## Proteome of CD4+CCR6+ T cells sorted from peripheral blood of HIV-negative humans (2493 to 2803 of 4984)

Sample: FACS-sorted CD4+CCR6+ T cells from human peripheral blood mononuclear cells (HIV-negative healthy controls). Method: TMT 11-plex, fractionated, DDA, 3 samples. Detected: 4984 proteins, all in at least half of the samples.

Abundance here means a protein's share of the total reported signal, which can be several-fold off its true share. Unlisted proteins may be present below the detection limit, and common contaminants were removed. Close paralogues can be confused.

RRP12-like protein (RRP12) [Q5JTH9]: 48 ppm; ADP-ribosylation factor 5 (ARF5) [P84085]: 48 ppm; Serine/threonine-protein phosphatase 2B catalytic subunit gamma isoform (PPP3CC) [P48454]: 48 ppm; FK506-binding protein 15 (FKBP15) [Q5T1M5]: 48 ppm; Protein phosphatase 1 regulatory subunit 21 (PPP1R21) [Q6ZMI0]: 48 ppm; CCAAT/enhancer-binding protein zeta (CEBPZ) [Q03701]: 48 ppm; Trafficking protein particle complex subunit 9 (TRAPPC9) [Q96Q05]: 48 ppm; BRISC and BRCA1-A complex member 1 (BABAM1) [Q9NWV8]: 48 ppm; 5-phosphohydroxy-L-lysine phospho-lyase (PHYKPL) [Q8IUZ5]: 48 ppm; Ubiquitin-like modifier-activating enzyme 7 (UBA7) [P41226]: 48 ppm; Replication factor C subunit 3 (RFC3) [P40938]: 48 ppm; Pyruvate dehydrogenase protein X component, mitochondrial (PDHX) [O00330]: 48 ppm; Ubiquitin carboxyl-terminal hydrolase 4 (USP4) [Q13107]: 48 ppm; RRP15-like protein (RRP15) [Q9Y3B9]: 48 ppm; Protein O-glucosyltransferase 1 (POGLUT1) [Q8NBL1]: 48 ppm; FLYWCH family member 2 (FLYWCH2) [Q96CP2]: 47 ppm; Immunoglobulin lambda-like polypeptide 5 (IGLL5) [B9A064]: 47 ppm; NEDD8 ultimate buster 1 (NUB1) [Q9Y5A7]: 47 ppm; Ras-related protein Rab-6A (RAB6A) [P20340]: 47 ppm; Tetratricopeptide repeat protein 39C (TTC39C) [Q8N584]: 47 ppm; 3-ketodihydrosphingosine reductase (KDSR) [Q06136]: 47 ppm; Translation initiation factor eIF2B subunit gamma (EIF2B3) [Q9NR50]: 47 ppm; Recombining binding protein suppressor of hairless (RBPJ) [Q06330]: 47 ppm; FH1/FH2 domain-containing protein 1 (FHOD1) [Q9Y613]: 47 ppm; Beta-arrestin-1 (ARRB1) [P49407]: 47 ppm; DNA mismatch repair protein Msh6 (MSH6) [P52701]: 47 ppm; Tubulin-specific chaperone D (TBCD) [Q9BTW9]: 47 ppm; E3 ubiquitin-protein ligase UBR1 (UBR1) [Q8IWV7]: 47 ppm; Dynactin subunit 3 (DCTN3) [O75935]: 47 ppm.
ATP-dependent RNA helicase DDX50 (DDX50) [Q9BQ39]: 47 ppm; Ribosomal protein uL30-like (RPL7L1) [Q6DKI1]: 47 ppm; Peptidase inhibitor 16 (PI16) [Q6UXB8]: 47 ppm; ETS-related transcription factor Elf-1 (ELF1) [P32519]: 47 ppm; (3R)-3-hydroxyacyl-CoA dehydrogenase (HSD17B8) [Q92506]: 47 ppm; Galectin-3-binding protein (LGALS3BP) [Q08380]: 47 ppm; Diablo IAP-binding mitochondrial protein (DIABLO) [Q9NR28]: 47 ppm; U4/U6.U5 small nuclear ribonucleoprotein 27 kDa protein (SNRNP27) [Q8WVK2]: 47 ppm, found in 2 of 3; Vacuolar protein sorting-associated protein 45 (VPS45) [Q9NRW7]: 47 ppm; Large ribosomal subunit protein mL49 (MRPL49) [Q13405]: 47 ppm; General transcription factor IIF subunit 1 (GTF2F1) [P35269]: 47 ppm; A-kinase anchor protein 9 (AKAP9) [Q99996]: 47 ppm; Wings apart-like protein homolog (WAPL) [Q7Z5K2]: 46 ppm; BRISC complex subunit Abraxas 2 (ABRAXAS2) [Q15018]: 46 ppm; Serpin B8 (SERPINB8) [P50452]: 46 ppm; Signal transducer and activator of transcription 2 (STAT2) [P52630]: 46 ppm; Rho GTPase-activating protein 27 (ARHGAP27) [Q6ZUM4]: 46 ppm; Transmembrane emp24 domain-containing protein 2 (TMED2) [Q15363]: 46 ppm; V-type proton ATPase subunit G 1 (ATP6V1G1) [O75348]: 46 ppm; Protein scribble homolog (SCRIB) [Q14160]: 46 ppm, found in 2 of 3; Factor VII-activating protease (HABP2) [Q14520]: 46 ppm; Mapk-regulated corepressor-interacting protein 1 (MCRIP1) [C9JLW8]: 46 ppm; Exocyst complex component 4 (EXOC4) [Q96A65]: 46 ppm; A-kinase anchor protein 8-like (AKAP8L) [Q9ULX6]: 46 ppm; Thiopurine S-methyltransferase (TPMT) [P51580]: 46 ppm; Aladin (AAAS) [Q9NRG9]: 46 ppm; Rab GTPase-binding effector protein 1 (RABEP1) [Q15276]: 46 ppm; Coatomer subunit gamma-2 (COPG2) [Q9UBF2]: 46 ppm; Telomeric repeat-binding factor 2 (TERF2) [Q15554]: 46 ppm.
SWI/SNF-related matrix-associated actin-dependent regulator of chromatin subfamily E member 1 (SMARCE1) [Q969G3]: 46 ppm; Caspase-7 (CASP7) [P55210]: 46 ppm; CDGSH iron-sulfur domain-containing protein 3, mitochondrial (CISD3) [P0C7P0]: 46 ppm; NBAS subunit of NRZ tethering complex (NBAS) [A2RRP1]: 46 ppm; Pescadillo homolog (PES1) [O00541]: 46 ppm; LanC-like protein 2 (LANCL2) [Q9NS86]: 46 ppm; Pre-mRNA-splicing factor 38A (PRPF38A) [Q8NAV1]: 46 ppm; Ankyrin-3 (ANK3) [Q12955]: 45 ppm; cGMP-specific 3',5'-cyclic phosphodiesterase (PDE5A) [O76074]: 45 ppm; Protein Dr1 (DR1) [Q01658]: 45 ppm; Ubiquitin-fold modifier 1 (UFM1) [P61960]: 45 ppm; Histidine--tRNA ligase, mitochondrial (HARS2) [P49590]: 45 ppm; Small ribosomal subunit protein mS39 (PTCD3) [Q96EY7]: 45 ppm; Synaptosomal-associated protein 29 (SNAP29) [O95721]: 45 ppm; Small ribosomal subunit protein mS35 (MRPS35) [P82673]: 45 ppm; Nardilysin (NRDC) [O43847]: 45 ppm; Structural maintenance of chromosomes protein 5 (SMC5) [Q8IY18]: 45 ppm; Polycomb complex protein BMI-1 (BMI1) [P35226]: 45 ppm; UDP-glucose 6-dehydrogenase (UGDH) [O60701]: 45 ppm; Protein KRI1 homolog (KRI1) [Q8N9T8]: 45 ppm, found in 2 of 3; WD repeat-containing protein 75 (WDR75) [Q8IWA0]: 45 ppm; Aldehyde dehydrogenase X, mitochondrial (ALDH1B1) [P30837]: 45 ppm; UV excision repair protein RAD23 homolog A (RAD23A) [P54725]: 45 ppm; Retinol dehydrogenase 14 (RDH14) [Q9HBH5]: 45 ppm; Sterol O-acyltransferase 1 (SOAT1) [P35610]: 45 ppm; Lysophosphatidylcholine acyltransferase 1 (LPCAT1) [Q8NF37]: 45 ppm; Protein transport protein Sec24B (SEC24B) [O95487]: 45 ppm; Protein argonaute-2 (AGO2) [Q9UKV8]: 45 ppm; Ras-related protein Rab-8B (RAB8B) [Q92930]: 45 ppm.
Histone H3.1 (H3C1) [P68431]: 45 ppm; Protein DDI1 homolog 2 (DDI2) [Q5TDH0]: 45 ppm; Rab-like protein 6 (RABL6) [Q3YEC7]: 45 ppm; Chromodomain-helicase-DNA-binding protein 3 (CHD3) [Q12873]: 45 ppm; Transducin-like enhancer protein 3 (TLE3) [Q04726]: 45 ppm; Casein kinase I isoform alpha (CSNK1A1) [P48729]: 45 ppm; GRIP1-associated protein 1 (GRIPAP1) [Q4V328]: 45 ppm; Rapamycin-insensitive companion of mTOR (RICTOR) [Q6R327]: 45 ppm; tRNA (adenine(58)-N(1))-methyltransferase non-catalytic subunit TRM6 (TRMT6) [Q9UJA5]: 45 ppm; RING-type E3 ubiquitin-protein ligase PPIL2 (PPIL2) [Q13356]: 45 ppm; Tubulin gamma-1 chain (TUBG1) [P23258]: 45 ppm; Large ribosomal subunit protein mL38 (MRPL38) [Q96DV4]: 44 ppm; Zinc finger protein ubi-d4 (DPF2) [Q92785]: 44 ppm; Mitofusin-2 (MFN2) [O95140]: 44 ppm; Large ribosomal subunit protein mL66 (MRPS18A) [Q9NVS2]: 44 ppm; Signal transducer and activator of transcription 4 (STAT4) [Q14765]: 44 ppm; EARP and GARP complex-interacting protein 1 (EIPR1) [Q53HC9]: 44 ppm; Geranylgeranyl pyrophosphate synthase (GGPS1) [O95749]: 44 ppm; Protein XRP2 (RP2) [O75695]: 44 ppm; Insulin-like growth factor-binding protein 5 (IGFBP5) [P24593]: 44 ppm; NADH dehydrogenase [ubiquinone] iron-sulfur protein 4, mitochondrial (NDUFS4) [O43181]: 44 ppm; Runt-related transcription factor 1 (RUNX1) [Q01196]: 44 ppm; EKC/KEOPS complex subunit TPRKB (TPRKB) [Q9Y3C4]: 44 ppm; Guanylate-binding protein 4 (GBP4) [Q96PP9]: 44 ppm; Lysophospholipid acyltransferase 5 (LPCAT3) [Q6P1A2]: 44 ppm; Apoptotic protease-activating factor 1 (APAF1) [O14727]: 44 ppm; Thioredoxin domain-containing protein 9 (TXNDC9) [O14530]: 44 ppm; Bromodomain-containing protein 3 (BRD3) [Q15059]: 44 ppm; Translocating chain-associated membrane protein 1 (TRAM1) [Q15629]: 44 ppm.
Protein phosphatase 1F (PPM1F) [P49593]: 44 ppm; Myeloid differentiation primary response protein MyD88 (MYD88) [Q99836]: 44 ppm; Zinc finger ZZ-type and EF-hand domain-containing protein 1 (ZZEF1) [O43149]: 44 ppm; BRISC and BRCA1-A complex member 2 (BABAM2) [Q9NXR7]: 44 ppm; Mesoderm induction early response protein 1 (MIER1) [Q8N108]: 44 ppm; Small nuclear ribonucleoprotein Sm D1 (SNRPD1) [P62314]: 44 ppm; Glutamate-rich WD repeat-containing protein 1 (GRWD1) [Q9BQ67]: 44 ppm; Argininosuccinate lyase (ASL) [P04424]: 44 ppm; GPALPP motifs-containing protein 1 (GPALPP1) [Q8IXQ4]: 44 ppm; cAMP-regulated phosphoprotein 19 (ARPP19) [P56211]: 44 ppm; FUN14 domain-containing protein 2 (FUNDC2) [Q9BWH2]: 44 ppm; ATP-dependent DNA/RNA helicase DHX36 (DHX36) [Q9H2U1]: 44 ppm; FAS-associated death domain protein (FADD) [Q13158]: 44 ppm; Zinc finger CCHC domain-containing protein 8 (ZCCHC8) [Q6NZY4]: 44 ppm; Myotubularin (MTM1) [Q13496]: 43 ppm; Serine/threonine-protein kinase mTOR (MTOR) [P42345]: 43 ppm; U2 small nuclear ribonucleoprotein B'' (SNRPB2) [P08579]: 43 ppm; Sp110 nuclear body protein (SP110) [Q9HB58]: 43 ppm; UBX domain-containing protein 6 (UBXN6) [Q9BZV1]: 43 ppm; Cathepsin Z (CTSZ) [Q9UBR2]: 43 ppm; TBC1 domain family member 13 (TBC1D13) [Q9NVG8]: 43 ppm; Arylsulfatase A (ARSA) [P15289]: 43 ppm; Activating signal cointegrator 1 complex subunit 3 (ASCC3) [Q8N3C0]: 43 ppm; Selenide, water dikinase 2 (SEPHS2) [Q99611]: 43 ppm; Guanine nucleotide-exchange factor SEC12 (PREB) [Q9HCU5]: 43 ppm; Esterase OVCA2 (OVCA2) [Q8WZ82]: 43 ppm; Translational activator of cytochrome c oxidase 1 (TACO1) [Q9BSH4]: 43 ppm; Lambda-crystallin homolog (CRYL1) [Q9Y2S2]: 43 ppm; CUGBP Elav-like family member 1 (CELF1) [Q92879]: 43 ppm.
ABI gene family member 3 (ABI3) [Q9P2A4]: 43 ppm; Basement membrane-specific heparan sulfate proteoglycan core protein (HSPG2) [P98160]: 43 ppm; Histone H1.2 (H1-2) [P16403]: 43 ppm; Ubiquitin/ISG15-conjugating enzyme E2 L6 (UBE2L6) [O14933]: 43 ppm; AP-1 complex subunit gamma-like 2 (AP1G2) [O75843]: 43 ppm; Splicing factor 3B subunit 4 (SF3B4) [Q15427]: 43 ppm; Iron-sulfur cluster assembly factor IBA57, mitochondrial (IBA57) [Q5T440]: 43 ppm; tRNA N6-adenosine threonylcarbamoyltransferase (OSGEP) [Q9NPF4]: 43 ppm; ER membrane protein complex subunit 1 (EMC1) [Q8N766]: 43 ppm; Mitochondrial inner membrane protein OXA1L (OXA1L) [Q15070]: 43 ppm; Histone acetyltransferase KAT2B (KAT2B) [Q92831]: 43 ppm; V-type proton ATPase subunit C 1 (ATP6V1C1) [P21283]: 42 ppm; CXXC-type zinc finger protein 1 (CXXC1) [Q9P0U4]: 42 ppm; Dolichyl-phosphate beta-glucosyltransferase (ALG5) [Q9Y673]: 42 ppm; Coiled-coil domain-containing protein 93 (CCDC93) [Q567U6]: 42 ppm; Protein FAM114A2 (FAM114A2) [Q9NRY5]: 42 ppm; Junctional adhesion molecule A (F11R) [Q9Y624]: 42 ppm; Complement decay-accelerating factor (CD55) [P08174]: 42 ppm; GA-binding protein alpha chain (GABPA) [Q06546]: 42 ppm, found in 2 of 3; ADP-ribosylation factor-like protein 2 (ARL2) [P36404]: 42 ppm; Small ribosomal subunit protein uS7m (MRPS7) [Q9Y2R9]: 42 ppm; Histone acetyltransferase type B catalytic subunit (HAT1) [O14929]: 42 ppm; Rho GTPase-activating protein 18 (ARHGAP18) [Q8N392]: 42 ppm; Caspase-4 (CASP4) [P49662]: 42 ppm; Very-long-chain (3R)-3-hydroxyacyl-CoA dehydratase 3 (HACD3) [Q9P035]: 42 ppm; Inosine-5'-monophosphate dehydrogenase 1 (IMPDH1) [P20839]: 42 ppm, found in 2 of 3; Collagen alpha-1(IX) chain (COL9A1) [P20849]: 42 ppm; Elongation factor Ts, mitochondrial (TSFM) [P43897]: 42 ppm; COX assembly mitochondrial protein 2 homolog (CMC2) [Q9NRP2]: 42 ppm, found in 2 of 3.
Epsin-1 (EPN1) [Q9Y6I3]: 42 ppm; DNA replication licensing factor MCM2 (MCM2) [P49736]: 42 ppm; Ribosyldihydronicotinamide dehydrogenase [quinone] (NQO2) [P16083]: 42 ppm; Bystin (BYSL) [Q13895]: 42 ppm; WD repeat-containing protein 46 (WDR46) [O15213]: 42 ppm; Putative phospholipase B-like 2 (PLBD2) [Q8NHP8]: 42 ppm; Cytochrome b-245 chaperone 1 (CYBC1) [Q9BQA9]: 42 ppm; Kynurenine--oxoglutarate transaminase 1 (KYAT1) [Q16773]: 42 ppm; Mitochondrial Rho GTPase 1 (RHOT1) [Q8IXI2]: 42 ppm; La-related protein 7 (LARP7) [Q4G0J3]: 42 ppm; DNA excision repair protein ERCC-5 (ERCC5) [P28715]: 42 ppm; Biogenesis of lysosome-related organelles complex 1 subunit 1 (BLOC1S1) [P78537]: 41 ppm; Lanosterol synthase (LSS) [P48449]: 41 ppm; THO complex subunit 3 (THOC3) [Q96J01]: 41 ppm; Ragulator complex protein LAMTOR5 (LAMTOR5) [O43504]: 41 ppm; Gamma-parvin (PARVG) [Q9HBI0]: 41 ppm; Neuropilin-1 (NRP1) [O14786]: 41 ppm; Diphosphomevalonate decarboxylase (MVD) [P53602]: 41 ppm; Mitochondrial glutamate carrier 1 (SLC25A22) [Q9H936]: 41 ppm; Fragile X messenger ribonucleoprotein 1 (FMR1) [Q06787]: 41 ppm; PHD finger protein 6 (PHF6) [Q8IWS0]: 41 ppm; UBX domain-containing protein 7 (UBXN7) [O94888]: 41 ppm; Prefoldin subunit 4 (PFDN4) [Q9NQP4]: 41 ppm; L-selectin (SELL) [P14151]: 41 ppm; DDB1- and CUL4-associated factor 1 (DCAF1) [Q9Y4B6]: 41 ppm; Glycogen synthase kinase-3 alpha (GSK3A) [P49840]: 41 ppm; FAS-associated factor 1 (FAF1) [Q9UNN5]: 41 ppm; Glucocorticoid modulatory element-binding protein 1 (GMEB1) [Q9Y692]: 41 ppm; RalBP1-associated Eps domain-containing protein 1 (REPS1) [Q96D71]: 41 ppm.
DNA fragmentation factor subunit alpha (DFFA) [O00273]: 41 ppm; Rap guanine nucleotide exchange factor 6 (RAPGEF6) [Q8TEU7]: 41 ppm; Integrator complex subunit 3 (INTS3) [Q68E01]: 41 ppm; COP9 signalosome complex subunit 7b (COPS7B) [Q9H9Q2]: 40 ppm; Large ribosomal subunit protein mL37 (MRPL37) [Q9BZE1]: 40 ppm; E3 ubiquitin-protein ligase RNF31 (RNF31) [Q96EP0]: 40 ppm; Splicing factor, suppressor of white-apricot homolog (SFSWAP) [Q12872]: 40 ppm; Pterin-4-alpha-carbinolamine dehydratase 2 (PCBD2) [Q9H0N5]: 40 ppm; Myosin light chain kinase, smooth muscle (MYLK) [Q15746]: 40 ppm; Alanine--tRNA ligase, mitochondrial (AARS2) [Q5JTZ9]: 40 ppm; DNA-directed RNA polymerases I and III subunit RPAC1 (POLR1C) [O15160]: 40 ppm; Galectin-related protein (LGALSL) [Q3ZCW2]: 40 ppm; Nucleoside diphosphate kinase 3 (NME3) [Q13232]: 40 ppm; Neutrophil defensin 1 (DEFA1) [P59665]: 40 ppm; Trafficking protein particle complex subunit 10 (TRAPPC10) [P48553]: 40 ppm; ATPase family AAA domain-containing protein 3A (ATAD3A) [Q9NVI7]: 40 ppm; E3 ubiquitin-protein ligase CHIP (STUB1) [Q9UNE7]: 40 ppm; Nucleoporin Nup43 (NUP43) [Q8NFH3]: 40 ppm; Exosome complex component RRP4 (EXOSC2) [Q13868]: 40 ppm; mRNA-decapping enzyme 1A (DCP1A) [Q9NPI6]: 40 ppm; Alanyl-tRNA editing protein Aarsd1 (AARSD1) [Q9BTE6]: 40 ppm; Arf-GAP with SH3 domain, ANK repeat and PH domain-containing protein 1 (ASAP1) [Q9ULH1]: 40 ppm; Apolipoprotein L3 (APOL3) [O95236]: 40 ppm; Protein Hook homolog 3 (HOOK3) [Q86VS8]: 40 ppm; Ubiquinol-cytochrome c reductase complex assembly factor 2 (UQCC2) [Q9BRT2]: 40 ppm; Elongator complex protein 3 (ELP3) [Q9H9T3]: 40 ppm; 7SK snRNA methylphosphate capping enzyme (MEPCE) [Q7L2J0]: 40 ppm; Serotransferrin (TF) [P02787]: 40 ppm; Probable cysteine--tRNA ligase, mitochondrial (CARS2) [Q9HA77]: 40 ppm.
Ficolin-1 (FCN1) [O00602]: 40 ppm; Methyl-CpG-binding domain protein 1 (MBD1) [Q9UIS9]: 40 ppm; Probable ATP-dependent RNA helicase DDX56 (DDX56) [Q9NY93]: 40 ppm; WD repeat-containing protein 89 (WDR89) [Q96FK6]: 40 ppm; Coiled-coil domain-containing protein 91 (CCDC91) [Q7Z6B0]: 40 ppm; Testican-2 (SPOCK2) [Q92563]: 40 ppm; Headcase protein homolog (HECA) [Q9UBI9]: 40 ppm; Trafficking protein particle complex subunit 1 (TRAPPC1) [Q9Y5R8]: 39 ppm; Centriolin (CNTRL) [Q7Z7A1]: 39 ppm; Collagen alpha-1(XI) chain (COL11A1) [P12107]: 39 ppm; MAP kinase-activated protein kinase 3 (MAPKAPK3) [Q16644]: 39 ppm; Protein SSXT (SS18) [Q15532]: 39 ppm; Geranylgeranyl transferase type-1 subunit beta (PGGT1B) [P53609]: 39 ppm; Tectonin beta-propeller repeat-containing protein 1 (TECPR1) [Q7Z6L1]: 39 ppm; Endoplasmic reticulum metallopeptidase 1 (ERMP1) [Q7Z2K6]: 39 ppm; Ribosomal oxygenase 1 (RIOX1) [Q9H6W3]: 39 ppm; Endoplasmic reticulum-Golgi intermediate compartment protein 3 (ERGIC3) [Q9Y282]: 39 ppm, found in 2 of 3; Prolyl endopeptidase FAP (FAP) [Q12884]: 39 ppm; Neudesin (NENF) [Q9UMX5]: 39 ppm; Angiopoietin-related protein 3 (ANGPTL3) [Q9Y5C1]: 39 ppm; ATP-dependent (S)-NAD(P)H-hydrate dehydratase (NAXD) [Q8IW45]: 39 ppm; Pseudouridine-5'-phosphatase (PUDP) [Q08623]: 39 ppm, found in 2 of 3; Nicotinamide/nicotinic acid mononucleotide adenylyltransferase 1 (NMNAT1) [Q9HAN9]: 39 ppm; Heme-binding protein 1 (HEBP1) [Q9NRV9]: 39 ppm; Ribosome biogenesis protein BMS1 homolog (BMS1) [Q14692]: 39 ppm; Arf-GAP domain and FG repeat-containing protein 2 (AGFG2) [O95081]: 39 ppm; Pre-mRNA-splicing regulator WTAP (WTAP) [Q15007]: 39 ppm; Phosphoprotein associated with glycosphingolipid-enriched microdomains 1 (PAG1) [Q9NWQ8]: 39 ppm; E3 ubiquitin-protein ligase BRE1A (RNF20) [Q5VTR2]: 39 ppm.
Elongation factor-like GTPase 1 (EFL1) [Q7Z2Z2]: 39 ppm; Iron-sulfur cluster assembly 2 homolog, mitochondrial (ISCA2) [Q86U28]: 39 ppm; FAS-associated factor 2 (FAF2) [Q96CS3]: 39 ppm, found in 2 of 3; Carbonic anhydrase 2 (CA2) [P00918]: 39 ppm; Interferon-stimulated 20 kDa exonuclease-like 2 (ISG20L2) [Q9H9L3]: 39 ppm; Cleavage and polyadenylation specificity factor subunit 4 (CPSF4) [O95639]: 39 ppm; Cytosolic 5'-nucleotidase 3A (NT5C3A) [Q9H0P0]: 39 ppm; Serine hydroxymethyltransferase, cytosolic (SHMT1) [P34896]: 39 ppm; NHL repeat-containing protein 2 (NHLRC2) [Q8NBF2]: 39 ppm; SWI/SNF-related matrix-associated actin-dependent regulator of chromatin subfamily A member 4 (SMARCA4) [P51532]: 38 ppm; Exosome complex component CSL4 (EXOSC1) [Q9Y3B2]: 38 ppm; Lysine-specific demethylase 3B (KDM3B) [Q7LBC6]: 38 ppm; Lymphoid enhancer-binding factor 1 (LEF1) [Q9UJU2]: 38 ppm; RNA-binding protein 42 (RBM42) [Q9BTD8]: 38 ppm; Target of Myb1 membrane trafficking protein (TOM1) [O60784]: 38 ppm; Growth hormone-inducible transmembrane protein (GHITM) [Q9H3K2]: 38 ppm; Propionyl-CoA carboxylase beta chain, mitochondrial (PCCB) [P05166]: 38 ppm; Serine/threonine-protein kinase MARK2 (MARK2) [Q7KZI7]: 38 ppm; Interferon regulatory factor 2-binding protein 2 (IRF2BP2) [Q7Z5L9]: 38 ppm; Ubiquitin-protein ligase E3C (UBE3C) [Q15386]: 38 ppm; Ras-related protein Rab-5B (RAB5B) [P61020]: 38 ppm; Transforming growth factor beta-1 proprotein (TGFB1) [P01137]: 38 ppm; Rho-associated protein kinase 2 (ROCK2) [O75116]: 38 ppm; Uncharacterized protein CXorf38 (CXorf38) [Q8TB03]: 38 ppm; NADH dehydrogenase [ubiquinone] 1 beta subcomplex subunit 11, mitochondrial (NDUFB11) [Q9NX14]: 38 ppm; Protein cereblon (CRBN) [Q96SW2]: 38 ppm; Complement C4-A (C4A) [P0C0L4]: 38 ppm; Large ribosomal subunit protein mL53 (MRPL53) [Q96EL3]: 38 ppm; Collagen alpha-1(XVIII) chain (COL18A1) [P39060]: 38 ppm.
5'-deoxynucleotidase HDDC2 (HDDC2) [Q7Z4H3]: 38 ppm; Small ribosomal subunit protein mS23 (MRPS23) [Q9Y3D9]: 38 ppm; TBC1 domain family member 5 (TBC1D5) [Q92609]: 38 ppm; Eukaryotic translation initiation factor 4E type 3 (EIF4E3) [Q8N5X7]: 38 ppm; TRAF family member-associated NF-kappa-B activator (TANK) [Q92844]: 38 ppm, found in 2 of 3; ADP-ribosylation factor-like protein 3 (ARL3) [P36405]: 38 ppm; Ragulator complex protein LAMTOR2 (LAMTOR2) [Q9Y2Q5]: 38 ppm; Tudor-interacting repair regulator protein (NUDT16L1) [Q9BRJ7]: 38 ppm; Nucleoporin NUP35 (NUP35) [Q8NFH5]: 38 ppm; MAP kinase-activated protein kinase 2 (MAPKAPK2) [P49137]: 38 ppm; Metalloproteinase inhibitor 2 (TIMP2) [P16035]: 38 ppm; Phosphatidylinositol-3,5-bisphosphate 3-phosphatase MTMR6 (MTMR6) [Q9Y217]: 38 ppm; Translation initiation factor eIF2B subunit epsilon (EIF2B5) [Q13144]: 37 ppm; Copper transport protein ATOX1 (ATOX1) [O00244]: 37 ppm; Small ribosomal subunit protein mS26 (MRPS26) [Q9BYN8]: 37 ppm; Methylmalonic aciduria type A protein, mitochondrial (MMAA) [Q8IVH4]: 37 ppm; Alkyldihydroxyacetonephosphate synthase, peroxisomal (AGPS) [O00116]: 37 ppm; Microtubule organization protein AKNA (AKNA) [Q7Z591]: 37 ppm; DDB1- and CUL4-associated factor 8 (DCAF8) [Q5TAQ9]: 37 ppm; DNA polymerase epsilon subunit 3 (POLE3) [Q9NRF9]: 37 ppm; Galactosylgalactosylxylosylprotein 3-beta-glucuronosyltransferase 3 (B3GAT3) [O94766]: 37 ppm.